Salmo salar LOC106585012 (Transitional endoplasmic reticulum ATPase)

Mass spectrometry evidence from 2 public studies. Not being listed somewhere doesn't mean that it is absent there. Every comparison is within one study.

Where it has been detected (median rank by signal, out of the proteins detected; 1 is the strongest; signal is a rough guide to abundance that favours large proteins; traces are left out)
- skin mucus	#120 of 860 (1 study)
- pituitary gland	#450 of 9400 (1 study)
- telencephalon	#940 of 9700 (1 study)
- medulla oblongata	#1200 of 9100 (1 study)
- optic tectum	#1200 of 9400 (1 study)
- cerebellum	#1300 of 9300 (1 study)